**ANXA7 (Annexin) in Chlorocebus sabaeus**

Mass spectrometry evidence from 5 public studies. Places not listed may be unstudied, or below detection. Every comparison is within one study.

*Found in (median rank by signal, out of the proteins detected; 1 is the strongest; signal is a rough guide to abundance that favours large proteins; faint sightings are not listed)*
• COS-7 cells: rank 770 of 7900 (1 study)
• Vero E6 cells (Chlorocebus sabaeus with Severe acute respiratory syndrome coronavirus 2): rank 780 of 3400 (4 studies, 520 to 3200)
• Vero E6 cells: rank 2700 of 5100 (2 studies, 2200 to 3300)